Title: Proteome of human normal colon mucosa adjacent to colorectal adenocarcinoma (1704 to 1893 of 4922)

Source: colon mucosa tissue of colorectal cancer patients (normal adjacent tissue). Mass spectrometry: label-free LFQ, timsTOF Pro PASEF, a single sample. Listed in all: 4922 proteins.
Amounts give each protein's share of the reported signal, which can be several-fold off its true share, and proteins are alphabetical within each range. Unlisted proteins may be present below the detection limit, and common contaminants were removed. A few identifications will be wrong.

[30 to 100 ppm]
• ACOT7
• ACTN3
• ADRM1
• AEBP1
• AIP
• ALDH1L1
• ANKFY1
• APPL2
• ARFGEF1
• ARHGEF1
• ARL6IP5
• ARL8A
• ATOX1
• ATP2B1
• BCAM
• BLVRA
• C7
• CALB2
• CASP3
• CAVIN2
• CC2D1A
• CCDC22
• CD14
• CD151
• CD55
• CEACAM7
• CHP1
• CISD2
• CLUH
• COASY
• COG1
• COPS2
• CPNE1
• CTPS2
• CYB5R1
• CYGB
• DAG1
• DCTN4
• DDRGK1
• DDX18
• DDX21
• DNAJA1
• DOCK2
• DTYMK
• EHHADH
• EIF2S2
• EIF3J
• EIF3K
• EMD
• ENOPH1
• EPB41
• EPS15L1
• ERMP1
• EXOC2
• EXOC4
• FAM98B
• FBXO30
• FKBP11
• FKBP5
• FNDC3A
• FUBP3
• GAK
• GCLC
• GIPC1
• GLS
• GOLGA2
• GOLGA4
• GPS1
• GPT
• GYG1
• H1-5
• H6PD
• HAGH
• HNRNPH2
• HOOK1
• HSPA12A
• IGHV1-18
• IGHV5-51
• IGLV3-19
• IMPA1
• IPO9
• IRF2BP2
• ITGA5
• KPNA6/KPNA5
• LACTB2
• LAMTOR3
• LGALS2
• LPCAT3
• LYPLA1
• LYPLA2
• LYZ
• MACROH2A2
• MAN2B1
• MAP1B
• MCM2
• MCM6
• METAP2
• MNDA
• MPC2
• MPI
• MPO
• MTA2
• MTAP
• MTARC2
• MTREX
• MUC13
• MX1
• MYCBP
• MYDGF
• NAA15
• NADSYN1
• NCEH1
• NDUFA11
• NDUFA12
• NDUFB7
• NDUFS4
• NIPSNAP1
• NUP155
• NUP160
• NUP98
• PABPN1
• PDS5A
• PEA15
• PECAM1
• PITPNA
• PLCG2
• PLPBP
• POLR2B
• PPM1G
• PPT1
• PRG3
• PRKAG1
• PRPSAP2
• PRTFDC1
• PTGR1
• PTPN1
• RALB
• RAP1A
• RAP1GDS1
• RBM14
• RBM25
• RBM4
• RBM47
• RCC1
• SCAMP2
• SCIN
• SCRN2
• SEPTIN6
• SEPTIN8
• SFXN3
• SH3BP1/BARGIN
• SH3KBP1
• SHMT1
• SKIC3
• SLC25A6
• SMTN
• SMU1
• SNCG
• SNRNP40
• SNRPA1
• SNX3
• SPTLC1
• SRM
• SRP54
• SRPRA
• STK39
• STRN
• SYMPK
• TAX1BP3
• TBC1D15
• TBRG4
• TCEA1
• TCERG1
• THOP1
• THRAP3
• TMEM205
• TP53I3
• TRNT1
• TSPO
• TSTD1
• TXNDC12
• U2AF1/U2AF1L4
• UBA7
• UBE2M
• UFM1
• UGT1A10
• USP47
• VPS36
• WDFY1
• ZZEF1